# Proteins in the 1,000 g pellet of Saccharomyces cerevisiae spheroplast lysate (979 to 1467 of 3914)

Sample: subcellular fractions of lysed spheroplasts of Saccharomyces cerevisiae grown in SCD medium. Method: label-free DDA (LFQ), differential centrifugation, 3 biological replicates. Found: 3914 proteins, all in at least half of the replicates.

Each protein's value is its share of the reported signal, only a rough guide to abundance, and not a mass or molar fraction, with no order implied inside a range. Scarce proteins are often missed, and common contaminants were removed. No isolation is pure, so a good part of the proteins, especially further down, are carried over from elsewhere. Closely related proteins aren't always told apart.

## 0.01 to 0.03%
ACB1 [P31787]; ADE57 [P07244]: usual location: cytoplasm; ADE6 [P38972]: usual location: cytoplasm; ADP1 [P25371]: usual location: endoplasmic reticulum; AHA1 [Q12449]: usual location: cytoplasm; AIM17 [P23180]: usual location: mitochondrion; AIM41 [Q12032]: usual location: mitochondrion; ALG11 [P53954]: usual location: endoplasmic reticulum; ALG2 [P43636]: usual location: endoplasmic reticulum; APA2 [P22108]: usual location: cytoplasm and nucleus; ARC15 [P40518]: usual location: cytoplasm and cytoskeleton; ARC19 [P33204]: usual location: cytoplasm and cytoskeleton; ARC40 [P38328]: usual location: cytoplasm and cytoskeleton; ARH1 [P48360]: usual location: mitochondrion; ARP7 [Q12406]: usual location: nucleus; ATF2 [P53296]: usual location: lipid droplet and endoplasmic reticulum.
ATG33 [Q06485]: usual location: mitochondrion; ATM1 [P40416]: usual location: mitochondrion; ATP12 [P22135]: usual location: mitochondrion; BAP2 [P38084]: usual location: cell membrane; BBC1 [P47068]: usual location: cytoplasm and cytoskeleton; BCY1 [P07278]: usual location: cytoplasm and nucleus; BNA3 [P47039]: usual location: cytoplasm and mitochondrion; BOL3 [P39724]: usual location: mitochondrion; BOS1 [P25385]: usual location: Golgi and endoplasmic reticulum; BRE5 [P53741]; CAB1 [Q04430]: usual location: cytoplasm and nucleus; CBP6 [P07253]: usual location: mitochondrion; CCC1 [P47818]: usual location: Golgi and vacuole; CCT6 [P39079]: usual location: cytoplasm; CCT8 [P47079]: usual location: cytoplasm; CDC14 [Q00684]: usual location: nucleus and nucleolus.
CIS3 [P47001]: usual location: secreted and cell wall; CKA2 [P19454]; CMC2 [Q3E7A4]: usual location: mitochondrion; COP1 [P53622]: usual location: cytoplasm and Golgi; COQ8 [P27697]: usual location: mitochondrion; COX17 [Q12287]: usual location: mitochondrion; CSR1 [Q06705]: usual location: cytoplasm and microsome; CUE1 [P38428]: usual location: endoplasmic reticulum; CUE4 [Q04201]: usual location: cytoplasm and endoplasmic reticulum; CWH43 [P25618]: usual location: cell membrane and endoplasmic reticulum; CWP1 [P28319]: usual location: secreted and cell wall; CYC8 [P14922]: usual location: nucleus; CYT2 [Q00873]: usual location: mitochondrion; DBP5 [P20449]: usual location: cytoplasm and nucleus; DBR1 [P24309]: usual location: nucleus and cytoplasm; DCW1 [P36091]: usual location: cell membrane.
DIC1 [Q06143]: usual location: mitochondrion; DIM1 [P41819]: usual location: cytoplasm and nucleus; DRS2 [P39524]: usual location: Golgi and endosome membrane; ECM16 [Q04217]: usual location: nucleus and nucleolus; EDE1 [P34216]: usual location: cytoplasm; ENB1 [Q08299]: usual location: endosome membrane; ERG24 [P32462]: usual location: membrane; ERG29 [P40207]: usual location: endoplasmic reticulum; ERG7 [P38604]: usual location: lipid droplet and endoplasmic reticulum; ERJ5 [P43613]: usual location: endoplasmic reticulum; ERV1 [P27882]: usual location: mitochondrion; ESS1 [P22696]: usual location: cytoplasm and nucleus; EUG1 [P32474]: usual location: endoplasmic reticulum; FAT1 [P38225]: usual location: lipid droplet and cell membrane; FET5 [P43561]: usual location: cell membrane; FMP30 [Q02883]: usual location: mitochondrion.
FUI1 [P38196]: usual location: membrane; FUS3 [P16892]: usual location: nucleus and cytoplasm; FZO1 [P38297]: usual location: mitochondrion; GAA1 [P39012]: usual location: endoplasmic reticulum; GAP1 [P19145]: usual location: cell membrane and endoplasmic reticulum; GAS3 [Q03655]: usual location: secreted and cell wall; GCN1 [P33892]: usual location: cytoplasm; GDI1 [P39958]: usual location: cytoplasm; GGA2 [P38817]: usual location: Golgi; GIN4 [Q12263]: usual location: cytoplasm and bud neck; GLE2 [P40066]: usual location: nucleus and nuclear pore complex; GLN4 [P13188]; GPA1 [P08539]: usual location: cell membrane and endosome membrane; GTT1 [P40582]: usual location: endoplasmic reticulum; HCA4 [P20448]: usual location: nucleus and nucleolus; HFD1 [Q04458]: usual location: lipid droplet and mitochondrion.
HRI1 [Q05905]: usual location: cytoplasm and nucleus; HRP1 [Q99383]: usual location: cytoplasm and nucleus; HSP104 [P31539]: usual location: cytoplasm and nucleus; IMG2 [P25642]: usual location: mitochondrion; IMP3 [P32899]: usual location: nucleus and nucleolus; ISC1 [P40015]: usual location: endoplasmic reticulum and mitochondrion; ISU1 [Q03020]: usual location: mitochondrion; ISW1 [P38144]: usual location: nucleus; KRE9 [P39005]: usual location: secreted and cell wall; KRR1 [P25586]: usual location: nucleus and nucleolus; KTR3 [P38130]: usual location: membrane; LAG1 [P38703]: usual location: endoplasmic reticulum; LCB3 [P47013]: usual location: endoplasmic reticulum; LCB4 [Q12246]: usual location: cell membrane and endoplasmic reticulum; LNP1 [P38878]: usual location: endoplasmic reticulum; LOC1 [P43586]: usual location: nucleus and nucleolus.
LSM3 [P57743]: usual location: nucleus and nucleolus; LSM7 [P53905]: usual location: nucleus and nucleolus; LYP1 [P32487]: usual location: membrane; MAK11 [P20484]: usual location: nucleus and nucleolus; MCD4 [P36051]: usual location: endoplasmic reticulum and Golgi; MCP2 [Q06567]: usual location: mitochondrion; MDM20 [Q12387]: usual location: cytoplasm; MES1 [P00958]: usual location: cytoplasm; MGM1 [P32266]: usual location: mitochondrion; MHR1 [Q06630]: usual location: nucleus and mitochondrion; MIC12 [P38341]: usual location: mitochondrion; MIC27 [P50945]: usual location: mitochondrion; MKC7 [P53379]: usual location: cell membrane; MLP1 [Q02455]: usual location: nucleus and nuclear pore complex; MNN1 [P39106]: usual location: Golgi; MNN10 [P50108]: usual location: endoplasmic reticulum and Golgi.
MNS1 [P32906]: usual location: endoplasmic reticulum; MRD1 [Q06106]: usual location: nucleus; MRH4 [P53166]: usual location: mitochondrion; MRP17 [P28778]: usual location: mitochondrion; MRP21 [P38175]: usual location: mitochondrion; MRPL10 [P36520]: usual location: mitochondrion; MRPL11 [P36521]: usual location: mitochondrion; MRPL16 [P38064]: usual location: mitochondrion; MRPL28 [P36527]: usual location: mitochondrion; MRPL38 [P35996]: usual location: mitochondrion; MRPL6 [P32904]: usual location: mitochondrion; MRPL9 [P31334]: usual location: mitochondrion; MRPS12 [P53732]: usual location: mitochondrion; MRPS17 [Q03246]: usual location: mitochondrion; MRPS18 [P42847]: usual location: mitochondrion; MRPS28 [P21771]: usual location: mitochondrion.
MRPS8 [Q03799]: usual location: mitochondrion; MRX12 [P47084]: usual location: mitochondrion; MSD1 [P15179]: usual location: mitochondrion; MSN4 [P33749]: usual location: cytoplasm and nucleus; MSW1 [P04803]: usual location: mitochondrion; MTR4 [P47047]: usual location: nucleus; MVD1 [P32377]; MYO1 [P08964]; MYO5 [Q04439]: usual location: cytoplasm and cytoskeleton; NAB2 [P32505]: usual location: nucleus and cytoplasm; NAM7 [P30771]: usual location: cytoplasm; NAP1 [P25293]: usual location: cytoplasm and nucleus; NDC1 [P32500]: usual location: nucleus and nuclear pore complex; NET1 [P47035]: usual location: nucleus and nucleolus; NHP6B [P11633]: usual location: nucleus and chromosome; NIP7 [Q08962]: usual location: cytoplasm and nucleus.
NMD3 [P38861]: usual location: cytoplasm and nucleus; NOC2 [P39744]: usual location: nucleus and nucleolus; NOG2 [P53742]: usual location: nucleus and nucleolus; NOP16 [P40007]: usual location: nucleus and nucleolus; NRD1 [P53617]: usual location: nucleus; NSA2 [P40078]: usual location: nucleus and nucleolus; NSG1 [P38837]: usual location: endoplasmic reticulum; NUP100 [Q02629]: usual location: nucleus and nuclear pore complex; NUP133 [P36161]: usual location: nucleus and nuclear pore complex; NUP145 [P49687]: usual location: nucleus and nuclear pore complex; NUP157 [P40064]: usual location: nucleus and nuclear pore complex; NUP159 [P40477]: usual location: nucleus and nuclear pore complex; NUP170 [P38181]: usual location: nucleus and nuclear pore complex; NUP49 [Q02199]: usual location: nucleus and nuclear pore complex; NUP53 [Q03790]: usual location: nucleus and nuclear pore complex; NUP60 [P39705]: usual location: nucleus and nuclear pore complex.
NUP84 [P52891]: usual location: nucleus and nuclear pore complex; NUS1 [Q12063]: usual location: endoplasmic reticulum and lipid droplet; NVJ2 [Q06833]: usual location: endoplasmic reticulum and nucleus; OPI3 [P05375]: usual location: endoplasmic reticulum and mitochondrion; ORM2 [Q06144]: usual location: endoplasmic reticulum; ORT1 [Q12375]: usual location: mitochondrion; OSH6 [Q02201]: usual location: cytoplasm and cell membrane; OSM1 [P21375]: usual location: mitochondrion; PBR1 [P53878]: usual location: endoplasmic reticulum; PCS60 [P38137]: usual location: peroxisome; PEX11 [Q12462]: usual location: peroxisome; PGC1 [Q08959]: usual location: mitochondrion and lipid droplet; PHO91 [P27514]: usual location: vacuole; PIS1 [P06197]: usual location: microsome membrane and endoplasmic reticulum; PMI40 [P29952]: usual location: cytoplasm; PMR1 [P13586]: usual location: Golgi.
PNC1 [P53184]: usual location: cytoplasm and nucleus; PNT1 [P38969]: usual location: mitochondrion; POM34 [Q12445]: usual location: nucleus and nuclear pore complex; POS5 [Q06892]: usual location: mitochondrion; PRD1 [P25375]: usual location: cytoplasm; PRE6 [P40303]: usual location: cytoplasm and nucleus; PRE7 [P23724]: usual location: cytoplasm and nucleus; PRE9 [P23638]: usual location: cytoplasm and nucleus; PRS1 [P32895]: usual location: cytoplasm; PRS3 [P38689]: usual location: cytoplasm; PRS4 [P38063]: usual location: cytoplasm; PTC7 [P38797]: usual location: mitochondrion; PUF3 [Q07807]: usual location: mitochondrion and cytoplasm; PUF4 [P25339]; PUP2 [P32379]: usual location: cytoplasm and nucleus; PWP2 [P25635]: usual location: nucleus and nucleolus.
PYP1 [P53981]: usual location: cytoplasm and nucleus; RAD30 [Q04049]: usual location: nucleus; RCF1 [Q03713]: usual location: mitochondrion; REB1 [P21538]: usual location: nucleus; RET2 [P43621]: usual location: cytoplasm and Golgi; RFS1 [P38234]: usual location: cytoplasm and membrane raft; RIB4 [P50861]: usual location: mitochondrion; RLF2 [Q12495]: usual location: nucleus; RLP24 [Q07915]: usual location: cytoplasm and nucleus; RML2 [P32611]: usual location: mitochondrion; RPA12 [P32529]: usual location: nucleus and nucleolus; RPA43 [P46669]: usual location: nucleus and nucleolus; RPB4 [P20433]: usual location: nucleus and cytoplasm; RPB8 [P20436]: usual location: nucleus; RPN1 [P38764]; RPN12 [P32496].
RPN8 [Q08723]; RPT1 [P33299]: usual location: cytoplasm and nucleus; RPT2 [P40327]: usual location: cytoplasm and nucleus; RPT3 [P33298]: usual location: cytoplasm and nucleus; RPT4 [P53549]; RPT6 [Q01939]: usual location: cytoplasm and nucleus; RRF1 [P38771]: usual location: mitochondrion; RRP1 [P35178]: usual location: nucleus and nucleolus; RRP9 [Q06506]: usual location: nucleus and nucleolus; RRS1 [Q08746]: usual location: nucleus; RSC2 [Q06488]: usual location: nucleus; RSC8 [P43609]: usual location: nucleus; RSC9 [Q03124]: usual location: nucleus; RSE1 [Q04693]: usual location: nucleus; RSM18 [P40033]: usual location: mitochondrion; RSM27 [P53305]: usual location: mitochondrion.
RSP5 [P39940]: usual location: cytoplasm and nucleus; RSR1 [P13856]: usual location: cell membrane; RVS167 [P39743]: usual location: cytoplasm and cytoskeleton; SAM35 [P14693]: usual location: mitochondrion; SAM50 [P53969]: usual location: mitochondrion; SBA1 [P28707]; SCL1 [P21243]: usual location: cytoplasm and nucleus; SCW4 [P53334]: usual location: secreted and cell wall; SDH8 [P38345]: usual location: mitochondrion; SEC12 [P11655]: usual location: endoplasmic reticulum and Golgi; SEC14 [P24280]: usual location: Golgi and cytoplasm; SEC26 [P41810]: usual location: cytoplasm and Golgi; SED4 [P25365]: usual location: endoplasmic reticulum and Golgi; SEH1 [P53011]: usual location: nucleus and nuclear pore complex; SFH1 [Q06168]: usual location: nucleus; SHS1 [Q07657]: usual location: membrane and bud neck.
SLY1 [P22213]: usual location: cytoplasm and membrane; SMF3 [Q12078]: usual location: vacuole and endoplasmic reticulum; SMI1 [P32566]: usual location: nucleus; SNC1 [P31109]: usual location: endomembrane system; SOF1 [P33750]: usual location: nucleus and nucleolus; SOP4 [P39543]: usual location: endoplasmic reticulum; SPC1 [P46965]: usual location: endoplasmic reticulum; SPT16 [P32558]: usual location: nucleus and chromosome; SPT5 [P27692]: usual location: nucleus and mitochondrion; SRP102 [P36057]: usual location: endoplasmic reticulum; SSF1 [P38789]: usual location: nucleus and nucleolus; STE2 [D6VTK4]: usual location: cell membrane; STF1 [P01098]: usual location: mitochondrion; STH1 [P32597]: usual location: nucleus; TAF9 [Q05027]: usual location: nucleus; TDA3 [P38758]: usual location: cytoplasm and late endosome.
THR1 [P17423]; TIM54 [P47045]: usual location: mitochondrion; TMA46 [Q12000]: usual location: cytoplasm; TOM1 [Q03280]: usual location: nucleus and nucleolus; TOR1 [P35169]: usual location: cell membrane and vacuole; TPA1 [P40032]: usual location: nucleus; TRM3 [Q07527]: usual location: cytoplasm; TRP3 [P00937]; TRX2 [P22803]: usual location: cytoplasm and Golgi; TUB2 [P02557]: usual location: cytoplasm and cytoskeleton; TUB3 [P09734]: usual location: cytoplasm and cytoskeleton; TUP1 [P16649]: usual location: nucleus; TVP18 [Q04767]: usual location: Golgi; TY1A-PR1/TY1A-A/TY1A-DR4/… [P0CX58]: usual location: cytoplasm; TY1B-OL [Q12273]: usual location: cytoplasm and nucleus; UBC7 [Q02159]: usual location: endoplasmic reticulum.
UBP3 [Q01477]; URA3 [P03962]; URA5 [P13298]; URA7 [P28274]; UTH1 [P36135]: usual location: mitochondrion and secreted; UTP21 [Q06078]: usual location: nucleus and nucleolus; UTP22 [P53254]: usual location: nucleus and nucleolus; UTP5 [Q04177]: usual location: nucleus and nucleolus; UTP8 [P53276]: usual location: nucleus and nucleolus; VAN1 [P23642]: usual location: endoplasmic reticulum and Golgi; VAR1 [P02381]: usual location: mitochondrion; VBA4 [Q04602]: usual location: vacuole; VMA8 [P32610]: usual location: vacuole; VPS41 [P38959]: usual location: vacuole; VRP1 [P37370]: usual location: cytoplasm and cytoskeleton; WRS1 [Q12109]: usual location: cytoplasm.
YCR043C [P25361]; YDL157C [Q12082]: usual location: mitochondrion; YER156C [P40093]; YGL041W-A [P0C5N3]: usual location: mitochondrion; YIL108W [P40483]: usual location: cytoplasm; YIM1 [P28625]: usual location: lipid droplet and mitochondrion; YKL100C [P34248]: usual location: membrane and endoplasmic reticulum; YKT6 [P36015]: usual location: cell membrane; YMR099C [Q03161]; YMR31 [P19955]: usual location: mitochondrion; YNL247W [P53852]; YOR131C [Q12486]: usual location: cytoplasm and nucleus; YPK1 [P12688]: usual location: cytoplasm and cell membrane; YPK3 [P38070]: usual location: cytoplasm; YPQ1 [Q12010]: usual location: vacuole; YPR1 [Q12458]: usual location: cytoplasm.
YPR114W [Q06107]: usual location: endoplasmic reticulum; YPT6 [Q99260]: usual location: cell membrane; ZIM17 [P42844]: usual location: mitochondrion.

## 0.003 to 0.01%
AIM36 [Q03798]: usual location: mitochondrion; ALE1 [Q08548]: usual location: endoplasmic reticulum; ALG1 [P16661]: usual location: endoplasmic reticulum; ALR1 [Q08269]: usual location: cell membrane; APE1 [P14904]: usual location: vacuole; ARC18 [Q05933]: usual location: cytoplasm and cytoskeleton; ARF3 [P40994]: usual location: Golgi; ARG3 [P05150]: usual location: cytoplasm; ARG4 [P04076]; ARP8 [Q12386]: usual location: nucleus and cytoplasm; ASM4 [Q05166]: usual location: nucleus and nuclear pore complex; AVT1 [P47082]: usual location: vacuole; BFR2 [Q06631]: usual location: nucleus and nucleolus; BIO2 [P32451]: usual location: mitochondrion; BMS1 [Q08965]: usual location: cytoplasm and nucleus; BPT1 [P14772]: usual location: vacuole; CAF20 [P12962]: usual location: cytoplasm; CAJ1 [P39101]; CAP1 [P28495]: usual location: cytoplasm and cytoskeleton; CDC39 [P25655]: usual location: cytoplasm and nucleus; CHS3 [P29465]: usual location: cell membrane and bud neck; COA6 [Q3E846]: usual location: cytoplasm and nucleus; COQ6 [P53318]: usual location: mitochondrion; COQ9 [Q05779]: usual location: mitochondrion; CRH1 [P53301]: usual location: secreted and cell wall; CYC3 [P06182]: usual location: mitochondrion; DBP9 [Q06218]: usual location: nucleus and nucleolus; DCP1 [Q12517]: usual location: cytoplasm and p-body; DCP2 [P53550]: usual location: cytoplasm and p-body; DIP2 [Q12220]: usual location: nucleus and nucleolus.
DIP5 [P53388]: usual location: membrane; DRS1 [P32892]: usual location: nucleus and nucleolus; DST1 [P07273]: usual location: nucleus; ECM19 [Q06011]: usual location: mitochondrion; EHD3 [P28817]: usual location: mitochondrion; ENV9 [Q08651]: usual location: lipid droplet and membrane; ERV41 [Q04651]: usual location: endoplasmic reticulum and Golgi; ESF1 [Q06344]: usual location: nucleus and nucleolus; EXG2 [P52911]: usual location: cell membrane; FCY2 [P17064]: usual location: membrane; FIS1 [P40515]: usual location: mitochondrion; FMC1 [P40491]: usual location: mitochondrion; FMP10 [P40098]: usual location: mitochondrion; FMP25 [Q08023]: usual location: mitochondrion; FRA1 [Q07825]: usual location: cytoplasm; GCD1 [P09032]: usual location: cytoplasm and cytosol; GCN20 [P43535]; GFA1 [P14742]; GPT2 [P36148]: usual location: lipid droplet and endoplasmic reticulum; HEM13 [P11353]: usual location: cytoplasm; ICP55 [P40051]: usual location: nucleus and mitochondrion; IFM1 [P25038]: usual location: mitochondrion; IKI3 [Q06706]: usual location: cytoplasm and nucleus; IMO32 [P53219]: usual location: mitochondrion; IMP4 [P53941]: usual location: nucleus and nucleolus; IPI3 [P53877]: usual location: nucleus; ISU2 [Q12056]: usual location: mitochondrion; ITR1 [P30605]: usual location: cell membrane; KEI1 [Q06346]: usual location: Golgi; KRE5 [P22023]: usual location: endoplasmic reticulum.
KRI1 [P42846]: usual location: nucleus and nucleolus; LCP5 [P40079]: usual location: nucleus and nucleolus; LEM3 [P42838]: usual location: cell membrane; LHP1 [P33399]: usual location: nucleus; LOA1 [Q06508]: usual location: lipid droplet and endoplasmic reticulum; LSB1 [P53281]: usual location: cytoplasm and nucleus; MAK16 [P10962]: usual location: nucleus; MAK5 [P38112]: usual location: nucleus and nucleolus; MAM3 [Q12296]: usual location: vacuole; MDM35 [O60200]: usual location: cytoplasm and nucleus; MDN1 [Q12019]: usual location: nucleus and nucleolus; MDY2 [Q12285]: usual location: cytoplasm and cytosol; MEU1 [Q07938]: usual location: cytoplasm and nucleus; MGR1 [P25573]: usual location: mitochondrion; MID2 [P36027]: usual location: cell membrane; MRM1 [P25270]: usual location: mitochondrion; MRN1 [Q08925]: usual location: cytoplasm; MRP2 [P10663]: usual location: mitochondrion; MRPL24 [P36525]: usual location: mitochondrion; MRPL25 [P23369]: usual location: mitochondrion; MRPL27 [P36526]: usual location: mitochondrion; MRPL51 [Q06090]: usual location: mitochondrion; MRPS16 [Q02608]: usual location: mitochondrion; MSY1 [P48527]: usual location: mitochondrion; MTF1 [P14908]: usual location: mitochondrion; MTO1 [P53070]: usual location: mitochondrion; NAM2 [P11325]: usual location: mitochondrion; NOP53 [Q12080]: usual location: nucleus and nucleolus; NOP6 [Q07623]: usual location: nucleus and nucleolus; NOP9 [P47077]: usual location: nucleus and nucleolus.
NPL6 [P32832]: usual location: nucleus; NSA1 [P53136]: usual location: nucleus and nucleolus; NUP120 [P35729]: usual location: nucleus and nuclear pore complex; NYV1 [Q12255]: usual location: vacuole; OST6 [Q03723]: usual location: endoplasmic reticulum; PAN5 [P38787]; PBI2 [P0CT04]: usual location: cytoplasm; PBN1 [P25580]: usual location: endoplasmic reticulum; PHO90 [P39535]: usual location: membrane; PIC2 [P40035]: usual location: mitochondrion; PIR1 [Q03178]: usual location: secreted and cell wall; PMT6 [P42934]: usual location: endoplasmic reticulum; PNO1 [Q99216]: usual location: cytoplasm and nucleus; POB3 [Q04636]: usual location: nucleus and chromosome; POL5 [P39985]: usual location: nucleus and nucleolus; PPA2 [P28239]: usual location: mitochondrion; PRE1 [P22141]: usual location: cytoplasm and nucleus; PRE3 [P38624]: usual location: cytoplasm and nucleus; PSE1 [P32337]: usual location: cytoplasm and nucleus; PUP3 [P25451]: usual location: cytoplasm and nucleus; PXR1 [P53335]: usual location: nucleus and nucleolus; RAD23 [P32628]: usual location: nucleus and cytoplasm; RAP1 [P11938]: usual location: nucleus and chromosome; RET3 [P53600]: usual location: cytoplasm and Golgi; RIB3 [Q99258]: usual location: cytoplasm and nucleus; RIX1 [P38883]: usual location: nucleus; RNR1 [P21524]: usual location: cytoplasm; RPB10 [P22139]: usual location: nucleus and nucleolus; RPB11 [P38902]: usual location: nucleus; RPC31 [P17890]: usual location: nucleus.
RPE1 [P46969]: usual location: cytoplasm; RPN11 [P43588]; RPN2 [P32565]; RPN3 [P40016]; RPS9A [O13516]: usual location: cytoplasm and nucleus; RSA3 [Q05942]: usual location: nucleus and nucleolus; RSC4 [Q02206]: usual location: nucleus; RSM24 [Q03976]: usual location: mitochondrion; SAM37 [P50110]: usual location: mitochondrion; SAS10 [Q12136]: usual location: nucleus and nucleolus; SCD6 [P45978]: usual location: cytoplasm and p-body; SCO2 [P38072]: usual location: mitochondrion; SDA1 [P53313]: usual location: nucleus and nucleolus; SDH7 [Q04401]: usual location: mitochondrion; SEC11 [P15367]: usual location: endoplasmic reticulum; SEC28 [P40509]: usual location: cytoplasm and Golgi; SEG1 [Q04279]: usual location: cell membrane; SER1 [P33330]; SER33 [P40510]; SGN1 [P40561]: usual location: cytoplasm; SHY1 [P53266]: usual location: mitochondrion; SKP1 [P52286]: usual location: cytoplasm and nucleus; SLF1 [Q12034]; SNF4 [P12904]: usual location: nucleus and cytoplasm; SNQ2 [P32568]: usual location: membrane; SPT15 [P13393]: usual location: nucleus; SRP72 [P38688]: usual location: cytoplasm and endoplasmic reticulum; STE18 [P18852]: usual location: membrane; STE4 [P18851]; STT4 [P37297].
SUR7 [P54003]: usual location: cell membrane; TAF14 [P35189]: usual location: nucleus; TAF5 [P38129]: usual location: nucleus; TES1 [P41903]: usual location: peroxisome; THI7/THI72 [Q05998]: usual location: membrane; TMA22 [P47089]: usual location: cytoplasm; TPO1 [Q07824]: usual location: cell membrane; TSC3 [Q3E790]: usual location: endoplasmic reticulum; TSR1 [Q07381]: usual location: cytoplasm and nucleus; TUM1 [Q08686]: usual location: mitochondrion and cytoplasm; TYS1 [P36421]: usual location: cytoplasm and nucleus; UBA1 [P22515]: usual location: cytoplasm and nucleus; UFE1 [P41834]: usual location: endoplasmic reticulum; USO1 [P25386]: usual location: cytoplasm and cytoskeleton; UTP18 [P40362]: usual location: nucleus and nucleolus; UTP7 [P40055]: usual location: nucleus and nucleolus; VCX1 [Q99385]: usual location: vacuole; VTI1 [Q04338]: usual location: prevacuolar compartment membrane and Golgi; WHI2 [P12611]; YAR1 [P46683]; YCK3 [P39962]: usual location: cell membrane and nucleus; YGL082W [P53155]: usual location: cytoplasm and nucleus; YGR266W [P53326]; YKL063C [P35725]; YMC2 [P38087]: usual location: mitochondrion; YME2 [P32843]: usual location: mitochondrion; YML020W [Q03722]; YMR209C [Q03648]: usual location: membrane; YOR020W-A [Q3E824]: usual location: mitochondrion; YPL225W [Q08971]: usual location: cytoplasm.
YPP1 [P46951]: usual location: cytoplasmic granule and cell membrane; ZPR1 [P53303]: usual location: cytoplasm and nucleus.